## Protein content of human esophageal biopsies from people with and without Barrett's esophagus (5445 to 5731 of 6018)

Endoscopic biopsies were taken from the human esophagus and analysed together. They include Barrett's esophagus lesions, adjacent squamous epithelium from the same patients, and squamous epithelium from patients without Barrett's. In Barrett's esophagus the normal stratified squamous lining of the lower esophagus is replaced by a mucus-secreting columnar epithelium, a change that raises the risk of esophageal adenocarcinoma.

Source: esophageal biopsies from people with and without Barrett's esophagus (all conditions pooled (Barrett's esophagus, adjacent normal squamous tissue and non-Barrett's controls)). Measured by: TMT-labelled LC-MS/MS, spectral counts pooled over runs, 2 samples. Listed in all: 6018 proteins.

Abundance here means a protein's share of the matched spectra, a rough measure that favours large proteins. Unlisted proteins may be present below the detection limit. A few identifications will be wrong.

| Rank | Gene name | Name | Abundance (ppm) | Seen in |
| --- | --- | --- | --- | --- |
| 5445 | RNF39 | RING finger protein 39 | 9.8 | 1/2 |
| 5446 | UNK | RING finger protein unkempt homolog | 9.8 | 1/2 |
| 5447 | MTIF3 | Translation initiation factor IF-3, mitochondrial | 9.8 | 1/2 |
| 5448 | C1orf21 | Uncharacterized protein C1orf21 | 9.8 | 1/2 |
| 5449 | SLC4A1AP | Kanadaptin | 9.8 | 1/2 |
| 5450 | TAPBPL | Tapasin-related protein | 9.8 | 1/2 |
| 5451 | SCAPER | S phase cyclin A-associated protein in the endoplasmic reticulum | 9.8 | 1/2 |
| 5452 | MRPL20 | Large ribosomal subunit protein bL20m | 9.8 | 1/2 |
| 5453 | NSD3 | Histone-lysine N-methyltransferase NSD3 | 9.8 | 1/2 |
| 5454 | EDEM3 | ER degradation-enhancing alpha-mannosidase-like protein 3 | 9.8 | 1/2 |
| 5455 | UCK2 | Uridine-cytidine kinase 2 | 9.8 | 1/2 |
| 5456 | EIF4ENIF1 | Eukaryotic translation initiation factor 4E transporter | 9.8 | 1/2 |
| 5457 | PRSS22 | Brain-specific serine protease 4 | 9.8 | 1/2 |
| 5458 | CTDSP1 | Carboxy-terminal domain RNA polymerase II polypeptide A small phosphatase 1 | 9.8 | 1/2 |
| 5459 | BRD8 | Bromodomain-containing protein 8 | 9.8 | 1/2 |
| 5460 | SHARPIN | Sharpin | 9.8 | 1/2 |
| 5461 | NSRP1 | Nuclear speckle splicing regulatory protein 1 | 9.8 | 1/2 |
| 5462 | TMEM168 | Transmembrane protein 168 | 9.8 | 1/2 |
| 5463 | DNTTIP1 | Deoxynucleotidyltransferase terminal-interacting protein 1 | 9.8 | 1/2 |
| 5464 | SLC17A5 | Sialin | 9.8 | 1/2 |
| 5465 | BMP2K | BMP-2-inducible protein kinase | 9.8 | 1/2 |
| 5466 | ST7 | Suppressor of tumorigenicity 7 protein | 9.8 | 1/2 |
| 5467 | CNOT7 | CCR4-NOT transcription complex subunit 7 | 9.8 | 1/2 |
| 5468 | SARDH | Sarcosine dehydrogenase, mitochondrial | 9.8 | 1/2 |
| 5469 | RAB23 | Ras-related protein Rab-23 | 9.8 | 1/2 |
| 5470 | TBC1D24 | TBC1 domain family member 24 | 9.8 | 1/2 |
| 5471 | CBLC | E3 ubiquitin-protein ligase CBL-C | 9.8 | 1/2 |
| 5472 | SPATA2 | Spermatogenesis-associated protein 2 | 9.8 | 1/2 |
| 5473 | SNX7 | Sorting nexin-7 | 9.8 | 1/2 |
| 5474 | ING4 | Inhibitor of growth protein 4 | 9.8 | 1/2 |
| 5475 | CEP131 | Centrosomal protein of 131 kDa | 9.8 | 1/2 |
| 5476 | ITM2B | Integral membrane protein 2B | 9.8 | 1/2 |
| 5477 | GDA | Guanine deaminase | 9.8 | 1/2 |
| 5478 | AMDHD2 | N-acetylglucosamine-6-phosphate deacetylase | 9.8 | 1/2 |
| 5479 | TPRKB | EKC/KEOPS complex subunit TPRKB | 9.8 | 1/2 |
| 5480 | CIAO2B | Cytosolic iron-sulfur assembly component 2B | 9.8 | 1/2 |
| 5481 | RBM7 | RNA-binding protein 7 | 9.8 | 1/2 |
| 5482 | GTF3C5 | General transcription factor 3C polypeptide 5 | 9.8 | 1/2 |
| 5483 | PEX16 | Peroxisomal membrane protein PEX16 | 9.8 | 1/2 |
| 5484 | FHOD1 | FH1/FH2 domain-containing protein 1 | 9.8 | 1/2 |
| 5485 | AP4B1 | AP-4 complex subunit beta-1 | 9.8 | 1/2 |
| 5486 | SELENOK | Selenoprotein K | 9.8 | 1/2 |
| 5487 | SLC4A7 | Sodium bicarbonate cotransporter 3 | 9.8 | 1/2 |
| 5488 | SLC4A4 | Electrogenic sodium bicarbonate cotransporter 1 | 9.8 | 1/2 |
| 5489 | HACL1 | 2-hydroxyacyl-CoA lyase 1 | 9.8 | 1/2 |
| 5490 | MRM2 | rRNA methyltransferase 2, mitochondrial | 9.8 | 1/2 |
| 5491 | SERINC1 | Serine incorporator 1 | 9.8 | 1/2 |
| 5492 | USP25 | Ubiquitin carboxyl-terminal hydrolase 25 | 9.8 | 1/2 |
| 5493 | TREX1 | Three-prime repair exonuclease 1 | 9.8 | 1/2 |
| 5494 | EMILIN3 | EMILIN-3 | 9.8 | 1/2 |
| 5495 | INTS9 | Integrator complex subunit 9 | 9.8 | 1/2 |
| 5496 | POLR3E | DNA-directed RNA polymerase III subunit RPC5 | 9.8 | 1/2 |
| 5497 | P4HTM | Transmembrane prolyl 4-hydroxylase | 9.8 | 1/2 |
| 5498 | KCTD5 | BTB/POZ domain-containing protein KCTD5 | 9.8 | 1/2 |
| 5499 | UTP6 | U3 small nucleolar RNA-associated protein 6 homolog | 9.8 | 1/2 |
| 5500 | CELSR1 | Cadherin EGF LAG seven-pass G-type receptor 1 | 9.8 | 1/2 |
| 5501 | NKIRAS2 | NF-kappa-B inhibitor-interacting Ras-like protein 2 | 9.8 | 1/2 |
| 5502 | GDE1 | Glycerophosphodiester phosphodiesterase 1 | 9.8 | 1/2 |
| 5503 | RNF181 | E3 ubiquitin-protein ligase RNF181 | 9.8 | 1/2 |
| 5504 | PHRF1 | PHD and RING finger domain-containing protein 1 | 9.8 | 1/2 |
| 5505 | ARHGAP23 | Rho GTPase-activating protein 23 | 9.8 | 1/2 |
| 5506 | IBTK | Inhibitor of Bruton tyrosine kinase | 9.8 | 1/2 |
| 5507 | IL36RN | Interleukin-36 receptor antagonist protein | 9.8 | 1/2 |
| 5508 | SPAST | Spastin | 9.8 | 1/2 |
| 5509 | SLC9A2 | Sodium/hydrogen exchanger 2 | 9.8 | 1/2 |
| 5510 | DAXX | Death domain-associated protein 6 | 9.8 | 1/2 |
| 5511 | LRWD1 | Leucine-rich repeat and WD repeat-containing protein 1 | 9.8 | 1/2 |
| 5512 | PISD | Phosphatidylserine decarboxylase proenzyme, mitochondrial | 9.8 | 1/2 |
| 5513 | SUSD2 | Sushi domain-containing protein 2 | 9.8 | 1/2 |
| 5514 | EPB41L4A | Band 4.1-like protein 4A | 9.8 | 1/2 |
| 5515 | SYF2 | Pre-mRNA-splicing factor SYF2 | 9.8 | 1/2 |
| 5516 | DDX19B | ATP-dependent RNA helicase DDX19B | 9.8 | 1/2 |
| 5517 | DTX2 | Probable E3 ubiquitin-protein ligase DTX2 | 9.8 | 1/2 |
| 5518 | TSPYL5 | Testis-specific Y-encoded-like protein 5 | 9.8 | 1/2 |
| 5519 | COA5 | Cytochrome c oxidase assembly factor 5 | 9.8 | 1/2 |
| 5520 | DZIP3 | E3 ubiquitin-protein ligase DZIP3 | 9.8 | 1/2 |
| 5521 | TGIF2LX | Homeobox protein TGIF2LX | 9.8 | 1/2 |
| 5522 | ZDHHC21 | Palmitoyltransferase ZDHHC21 | 9.8 | 1/2 |
| 5523 | PLEKHM2 | Pleckstrin homology domain-containing family M member 2 | 9.8 | 1/2 |
| 5524 | CLASRP | CLK4-associating serine/arginine rich protein | 9.8 | 1/2 |
| 5525 | MUC15 | Mucin-15 | 9.8 | 1/2 |
| 5526 | TCP11L2 | T-complex protein 11-like protein 2 | 9.8 | 1/2 |
| 5527 | JAGN1 | Protein jagunal homolog 1 | 9.8 | 1/2 |
| 5528 | ARL14EP | ARL14 effector protein | 9.8 | 1/2 |
| 5529 | ASCC1 | Activating signal cointegrator 1 complex subunit 1 | 9.8 | 1/2 |
| 5530 | MRPL30 | Large ribosomal subunit protein uL30m | 9.8 | 1/2 |
| 5531 | ASAP3 | Arf-GAP with SH3 domain, ANK repeat and PH domain-containing protein 3 | 9.8 | 1/2 |
| 5532 | C15orf40 | UPF0235 protein C15orf40 | 9.8 | 1/2 |
| 5533 | NRAP | Nebulin-related-anchoring protein | 9.8 | 1/2 |
| 5534 | ARMCX2 | Armadillo repeat-containing X-linked protein 2 | 9.8 | 1/2 |
| 5535 | PSMG2 | Proteasome assembly chaperone 2 | 9.8 | 1/2 |
| 5536 | XIRP1 | Xin actin-binding repeat-containing protein 1 | 9.8 | 1/2 |
| 5537 | KIF26B | Kinesin-like protein KIF26B | 9.8 | 1/2 |
| 5538 | C18orf21 | UPF0711 protein C18orf21 | 9.8 | 1/2 |
| 5539 | NDUFAF6 | NADH dehydrogenase (ubiquinone) complex I, assembly factor 6 | 9.8 | 1/2 |
| 5540 | YIF1B | Protein YIF1B | 9.8 | 1/2 |
| 5541 | KIAA1755 | Uncharacterized protein KIAA1755 | 9.8 | 1/2 |
| 5542 | FRMPD1 | FERM and PDZ domain-containing protein 1 | 9.8 | 1/2 |
| 5543 | EYS | Protein eyes shut homolog | 9.8 | 1/2 |
| 5544 | BEND3 | BEN domain-containing protein 3 | 9.8 | 1/2 |
| 5545 | SMYD5 | Protein-lysine N-trimethyltransferase SMYD5 | 9.8 | 1/2 |
| 5546 | SDE2 | Splicing regulator SDE2 | 9.8 | 1/2 |
| 5547 | AAGAB | Alpha- and gamma-adaptin-binding protein p34 | 9.8 | 1/2 |
| 5548 | KLHDC10 | Kelch domain-containing protein 10 | 9.8 | 1/2 |
| 5549 | AGTRAP | Type-1 angiotensin II receptor-associated protein | 9.8 | 1/2 |
| 5550 | ZNF574 | Zinc finger protein 574 | 9.8 | 1/2 |
| 5551 | RIPOR1 | Rho family-interacting cell polarization regulator 1 | 9.8 | 1/2 |
| 5552 | CD101 | Immunoglobulin superfamily member 2 | 9.8 | 1/2 |
| 5553 | SLC35C1 | GDP-fucose transporter 1 | 9.8 | 1/2 |
| 5554 | SS18 | Protein SSXT | 9.8 | 1/2 |
| 5555 | EPHX3 | Epoxide hydrolase 3 | 9.8 | 1/2 |
| 5556 | LYRM4 | LYR motif-containing protein 4 | 9.8 | 1/2 |
| 5557 | ALG13 | UDP-N-acetylglucosamine transferase subunit ALG13 | 9.8 | 1/2 |
| 5558 | AVEN | Cell death regulator Aven | 9.8 | 1/2 |
| 5559 | DUSP22 | Dual specificity protein phosphatase 22 | 9.8 | 1/2 |
| 5560 | LYRM2 | LYR motif-containing protein 2 | 9.8 | 1/2 |
| 5561 | IMP3 | U3 small nucleolar ribonucleoprotein protein IMP3 | 9.8 | 1/2 |
| 5562 | AHSP | Alpha-hemoglobin-stabilizing protein | 9.8 | 1/2 |
| 5563 | KCMF1 | E3 ubiquitin-protein ligase KCMF1 | 9.8 | 1/2 |
| 5564 | RSL24D1 | Probable ribosome biogenesis protein RLP24 | 9.8 | 1/2 |
| 5565 | ERG28 | Ergosterol biosynthetic protein 28 homolog | 9.8 | 1/2 |
| 5566 | CDYL | Chromodomain Y-like protein | 9.8 | 1/2 |
| 5567 | ARL2BP | ADP-ribosylation factor-like protein 2-binding protein | 9.8 | 1/2 |
| 5568 | EMC9 | ER membrane protein complex subunit 9 | 9.8 | 1/2 |
| 5569 | PRKAB1 | 5'-AMP-activated protein kinase subunit beta-1 | 9.8 | 1/2 |
| 5570 | C2orf49 | Ashwin | 9.8 | 1/2 |
| 5571 | METTL14 | N(6)-adenosine-methyltransferase non-catalytic subunit METTL14 | 9.8 | 1/2 |
| 5572 | LLPH | Protein LLP homolog | 9.8 | 1/2 |
| 5573 | TMEM143 | Transmembrane protein 143 | 9.8 | 1/2 |
| 5574 | VKORC1 | Vitamin K epoxide reductase complex subunit 1 | 9.8 | 1/2 |
| 5575 | SLC67A1 | Solute carrier family 67 member A1 | 9.8 | 1/2 |
| 5576 | SLC25A36 | Solute carrier family 25 member 36 | 9.8 | 1/2 |
| 5577 | TMCO6 | Transmembrane and coiled-coil domain-containing protein 6 | 9.8 | 1/2 |
| 5578 | L3HYPDH | Trans-3-hydroxy-L-proline dehydratase | 9.8 | 1/2 |
| 5579 | CNRIP1 | CB1 cannabinoid receptor-interacting protein 1 | 9.8 | 1/2 |
| 5580 | BORCS8 | BLOC-1-related complex subunit 8 | 9.8 | 1/2 |
| 5581 | REEP6 | Receptor expression-enhancing protein 6 | 9.8 | 1/2 |
| 5582 | PYURF | Protein preY, mitochondrial | 9.8 | 1/2 |
| 5583 | CNOT6L | CCR4-NOT transcription complex subunit 6-like | 9.8 | 1/2 |
| 5584 | NSMCE3 | Non-structural maintenance of chromosomes element 3 homolog | 9.8 | 1/2 |
| 5585 | PGLYRP2 | N-acetylmuramoyl-L-alanine amidase | 9.8 | 1/2 |
| 5586 | CIC | Protein capicua homolog | 9.8 | 1/2 |
| 5587 | P2RX4 | P2X purinoceptor 4 | 9.8 | 1/2 |
| 5588 | RNF5 | E3 ubiquitin-protein ligase RNF5 | 9.8 | 1/2 |
| 5589 | NABP2 | SOSS complex subunit B1 | 9.8 | 1/2 |
| 5590 | CST6 | Cystatin-M | 9.8 | 1/2 |
| 5591 | LRRC41 | Leucine-rich repeat-containing protein 41 | 9.8 | 1/2 |
| 5592 | RPL26L1 | Ribosomal protein uL24-like | 9.8 | 1/2 |
| 5593 | KATNA1 | Katanin p60 ATPase-containing subunit A1 | 9.8 | 1/2 |
| 5594 | UBE2D1 | Ubiquitin-conjugating enzyme E2 D1 | 9.8 | 1/2 |
| 5595 | TLE5 | TLE family member 5 | 9.8 | 1/2 |
| 5596 | TMEM30B | Cell cycle control protein 50B | 9.8 | 1/2 |
| 5597 | CCDC88A | Girdin | 9.8 | 1/2 |
| 5598 | ARHGAP29 | Rho GTPase-activating protein 29 | 9.8 | 1/2 |
| 5599 | TUT4 | Terminal uridylyltransferase 4 | 9.8 | 1/2 |
| 5600 | ARMC3 | Armadillo repeat-containing protein 3 | 9.8 | 1/2 |
| 5601 | PHLDB2 | Pleckstrin homology-like domain family B member 2 | 9.8 | 1/2 |
| 5602 | NECAP1 | Adaptin ear-binding coat-associated protein 1 | 9.8 | 1/2 |
| 5603 | TOMM40L | Mitochondrial import receptor subunit TOM40B | 9.8 | 1/2 |
| 5604 | OSBPL5 | Oxysterol-binding protein-related protein 5 | 9.8 | 1/2 |
| 5605 | KCTD10 | BTB/POZ domain-containing adapter for CUL3-mediated RhoA degradation protein 3 | 9.8 | 1/2 |
| 5606 | MKLN1 | Muskelin | 9.8 | 1/2 |
| 5607 | MMP24OS | Protein MMP24OS | 9.8 | 1/2 |
| 5608 | ANO9 | Anoctamin-9 | 9.8 | 1/2 |
| 5609 | GTF2E1 | General transcription factor IIE subunit 1 | 9.8 | 1/2 |
| 5610 | P4HA2 | Prolyl 4-hydroxylase subunit alpha-2 | 9.8 | 1/2 |
| 5611 | PODXL | Podocalyxin | 9.8 | 1/2 |
| 5612 | IGHV3-72 | Immunoglobulin heavy variable 3-72 | 9.8 | 1/2 |
| 5613 | AGO3 | Protein argonaute-3 | 9.8 | 1/2 |
| 5614 | GSTA2 | Glutathione S-transferase A2 | 9.8 | 1/2 |
| 5615 | HRAS | GTPase HRas | 9.8 | 1/2 |
| 5616 | EIF1B | Eukaryotic translation initiation factor 1b | 9.8 | 1/2 |
| 5617 | PRKAA2 | 5'-AMP-activated protein kinase catalytic subunit alpha-2 | 9.8 | 1/2 |
| 5618 | MBNL2 | Muscleblind-like protein 2 | 9.8 | 1/2 |
| 5619 | PUM2 | Pumilio homolog 2 | 9.8 | 1/2 |
| 5620 | NEFH | Neurofilament heavy polypeptide | 9.8 | 1/2 |
| 5621 | RHOB | Rho-related GTP-binding protein RhoB | 9.8 | 1/2 |
| 5622 | IGHV5-10-1 | Immunoglobulin heavy variable 5-10-1 | 9.8 | 1/2 |
| 5623 | MBD3 | Methyl-CpG-binding domain protein 3 | 9.8 | 1/2 |
| 5624 | NFIX | Nuclear factor 1 X-type | 9.8 | 1/2 |
| 5625 | CPEB4 | Cytoplasmic polyadenylation element-binding protein 4 | 9.8 | 1/2 |
| 5626 | MTARC1 | Mitochondrial amidoxime-reducing component 1 | 9.8 | 1/2 |
| 5627 | MYO18B | Unconventional myosin-XVIIIb | 9.8 | 1/2 |
| 5628 | GPR89A | Golgi pH regulator A | 9.8 | 1/2 |
| 5629 | PTGES | Prostaglandin E synthase | 9.8 | 1/2 |
| 5630 | NAA30 | N-alpha-acetyltransferase 30 | 9.8 | 1/2 |
| 5631 | SELENOP | Selenoprotein P | 9.8 | 1/2 |
| 5632 | BID | BH3-interacting domain death agonist | 9.8 | 1/2 |
| 5633 | SEC61G | Protein transport protein Sec61 subunit gamma | 9.8 | 1/2 |
| 5634 | LMO4 | LIM domain transcription factor LMO4 | 9.8 | 1/2 |
| 5635 | UBE2G1 | Ubiquitin-conjugating enzyme E2 G1 | 9.8 | 1/2 |
| 5636 | SNRPF | Small nuclear ribonucleoprotein F | 9.8 | 1/2 |
| 5637 | SLC35A1 | CMP-sialic acid transporter | 9.8 | 1/2 |
| 5638 | S100A12 | Protein S100-A12 | 9.8 | 1/2 |
| 5639 | MRPS10 | Small ribosomal subunit protein uS10m | 9.8 | 1/2 |
| 5640 | SP3 | Transcription factor Sp3 | 9.8 | 1/2 |
| 5641 | PTS | 6-pyruvoyl tetrahydrobiopterin synthase | 9.8 | 1/2 |
| 5642 | LAMTOR4 | Ragulator complex protein LAMTOR4 | 9.8 | 1/2 |
| 5643 | BST1 | ADP-ribosyl cyclase/cyclic ADP-ribose hydrolase 2 | 9.8 | 1/2 |
| 5644 | NCOA4 | Nuclear receptor coactivator 4 | 9.8 | 1/2 |
| 5645 | GSE1 | Genetic suppressor element 1 | 9.8 | 1/2 |
| 5646 | PTPRCAP | Protein tyrosine phosphatase receptor type C-associated protein | 9.8 | 1/2 |
| 5647 | GP2 | Pancreatic secretory granule membrane major glycoprotein GP2 | 9.8 | 1/2 |
| 5648 | PSEN1 | Presenilin-1 | 9.8 | 1/2 |
| 5649 | DCLK1 | Serine/threonine-protein kinase DCLK1 | 9.8 | 1/2 |
| 5650 | FCER1G | High affinity immunoglobulin epsilon receptor subunit gamma | 9.8 | 1/2 |
| 5651 | GPR39 | G-protein coupled receptor 39 | 9.8 | 1/2 |
| 5652 | ERI3 | ERI1 exoribonuclease 3 | 9.8 | 1/2 |
| 5653 | TRAF3IP2 | E3 ubiquitin ligase TRAF3IP2 | 9.8 | 1/2 |
| 5654 | LPXN | Leupaxin | 9.8 | 1/2 |
| 5655 | NME6 | Nucleoside diphosphate kinase 6 | 9.8 | 1/2 |
| 5656 | GIGYF1 | GRB10-interacting GYF protein 1 | 9.8 | 1/2 |
| 5657 | GPC4 | Glypican-4 | 9.8 | 1/2 |
| 5658 | HEXIM1 | Protein HEXIM1 | 9.8 | 1/2 |
| 5659 | FARS2 | Phenylalanine--tRNA ligase, mitochondrial | 9.8 | 1/2 |
| 5660 | MOCS2 | Molybdopterin synthase sulfur carrier subunit | 9.8 | 1/2 |
| 5661 | MBP | Myelin basic protein | 9.8 | 1/2 |
| 5662 | FER | Tyrosine-protein kinase Fer | 9.8 | 1/2 |
| 5663 | NAT1 | Arylamine N-acetyltransferase 1 | 9.8 | 1/2 |
| 5664 | C4BPB | C4b-binding protein beta chain | 9.8 | 1/2 |
| 5665 | CRYGS | Gamma-crystallin S | 9.8 | 1/2 |
| 5666 | TIMM21 | Mitochondrial import inner membrane translocase subunit Tim21 | 9.8 | 1/2 |
| 5667 | KRT82 | Keratin, type II cuticular Hb2 | 9.8 | 1/2 |
| 5668 | KATNB1 | Katanin p80 WD40 repeat-containing subunit B1 | 9.8 | 1/2 |
| 5669 | F13B | Coagulation factor XIII B chain | 9.8 | 1/2 |
| 5670 | NFAT5 | Nuclear factor of activated T-cells 5 | 9.8 | 1/2 |
| 5671 | GLCE | D-glucuronyl C5-epimerase | 9.8 | 1/2 |
| 5672 | ABLIM3 | Actin-binding LIM protein 3 | 9.8 | 1/2 |
| 5673 | KAT7 | Histone acetyltransferase KAT7 | 9.8 | 1/2 |
| 5674 | F10 | Coagulation factor X | 9.8 | 1/2 |
| 5675 | PLAT | Tissue-type plasminogen activator | 9.8 | 1/2 |
| 5676 | TIMP1 | Metalloproteinase inhibitor 1 | 9.8 | 1/2 |
| 5677 | CHGB | Secretogranin-1 | 9.8 | 1/2 |
| 5678 | POLR3D | DNA-directed RNA polymerase III subunit RPC4 | 9.8 | 1/2 |
| 5679 | TM7SF2 | Delta(14)-sterol reductase TM7SF2 | 9.8 | 1/2 |
| 5680 | POLB | DNA polymerase beta | 9.8 | 1/2 |
| 5681 | SP1 | Transcription factor Sp1 | 9.8 | 1/2 |
| 5682 | CD48 | CD48 antigen | 9.8 | 1/2 |
| 5683 | P0DOX4 | Immunoglobulin epsilon heavy chain | 9.8 | 1/2 |
| 5684 | PVR | Poliovirus receptor | 9.8 | 1/2 |
| 5685 | FOSL2 | Fos-related antigen 2 | 9.8 | 1/2 |
| 5686 | GCFC2 | Intron Large complex component GCFC2 | 9.8 | 1/2 |
| 5687 | ABO | Histo-blood group ABO system transferase | 9.8 | 1/2 |
| 5688 | TOX4 | TOX high mobility group box family member 4 | 9.8 | 1/2 |
| 5689 | CAPN15 | Calpain-15 | 9.8 | 1/2 |
| 5690 | IGFBP3 | Insulin-like growth factor-binding protein 3 | 9.8 | 1/2 |
| 5691 | MFSD11 | UNC93-like protein MFSD11 | 9.8 | 1/2 |
| 5692 | IFIT3 | Interferon-induced protein with tetratricopeptide repeats 3 | 9.8 | 1/2 |
| 5693 | TMPRSS2 | Transmembrane protease serine 2 | 9.8 | 1/2 |
| 5694 | PER1 | Period circadian protein homolog 1 | 9.8 | 1/2 |
| 5695 | RNF113A | E3 ubiquitin-protein ligase RNF113A | 9.8 | 1/2 |
| 5696 | KDM6A | Lysine-specific demethylase 6A | 9.8 | 1/2 |
| 5697 | PLXNB1 | Plexin-B1 | 9.8 | 1/2 |
| 5698 | GATC | Glutamyl-tRNA(Gln) amidotransferase subunit C, mitochondrial | 9.8 | 1/2 |
| 5699 | SSNA1 | Microtubule nucleation factor SSNA1 | 9.8 | 1/2 |
| 5700 | DOK2 | Docking protein 2 | 9.8 | 1/2 |
| 5701 | CRTAP | Cartilage-associated protein | 9.8 | 1/2 |
| 5702 | TRIM13 | E3 ubiquitin-protein ligase TRIM13 | 9.8 | 1/2 |
| 5703 | KIN | DNA/RNA-binding protein KIN17 | 9.8 | 1/2 |
| 5704 | EFCAB14 | EF-hand calcium-binding domain-containing protein 14 | 9.8 | 1/2 |
| 5705 | DUSP11 | RNA/RNP complex-1-interacting phosphatase | 9.8 | 1/2 |
| 5706 | SPAG7 | Sperm-associated antigen 7 | 9.8 | 1/2 |
| 5707 | MRPL33 | Large ribosomal subunit protein bL33m | 9.8 | 1/2 |
| 5708 | TADA3 | Transcriptional adapter 3 | 9.8 | 1/2 |
| 5709 | EED | Polycomb protein EED | 9.8 | 1/2 |
| 5710 | ENG | Endoglin | 9.8 | 1/2 |
| 5711 | CD58 | Lymphocyte function-associated antigen 3 | 9.8 | 1/2 |
| 5712 | KMT2D | Histone-lysine N-methyltransferase 2D | 9.8 | 1/2 |
| 5713 | INHBE | Inhibin beta E chain | 9.8 | 1/2 |
| 5714 | SCNN1B | Epithelial sodium channel subunit beta | 9.8 | 1/2 |
| 5715 | RENBP | N-acylglucosamine 2-epimerase | 9.8 | 1/2 |
| 5716 | IRAK1 | Interleukin-1 receptor-associated kinase 1 | 9.8 | 1/2 |
| 5717 | NCBP2 | Nuclear cap-binding protein subunit 2 | 9.8 | 1/2 |
| 5718 | DGKQ | Diacylglycerol kinase theta | 9.8 | 1/2 |
| 5719 | LIMK2 | LIM domain kinase 2 | 9.8 | 1/2 |
| 5720 | PLTP | Phospholipid transfer protein | 9.8 | 1/2 |
| 5721 | HSD17B7 | 3-keto-steroid reductase/17-beta-hydroxysteroid dehydrogenase 7 | 9.8 | 1/2 |
| 5722 | UBE2G2 | Ubiquitin-conjugating enzyme E2 G2 | 9.8 | 1/2 |
| 5723 | CDC34 | Ubiquitin-conjugating enzyme E2 R1 | 9.8 | 1/2 |
| 5724 | MAX | Protein max | 9.8 | 1/2 |
| 5725 | POLR2G | DNA-directed RNA polymerase II subunit RPB7 | 9.8 | 1/2 |
| 5726 | SUPT4H1 | Transcription elongation factor SPT4 | 9.8 | 1/2 |
| 5727 | JAG1 | Protein jagged-1 | 9.8 | 1/2 |
| 5728 | DCD | Dermcidin | 9.8 | 1/2 |
| 5729 | MRPS25 | Small ribosomal subunit protein mS25 | 9.8 | 1/2 |
| 5730 | TXNL4A | Thioredoxin-like protein 4A | 9.8 | 1/2 |
| 5731 | DAB2 | Disabled homolog 2 | 9.8 | 1/2 |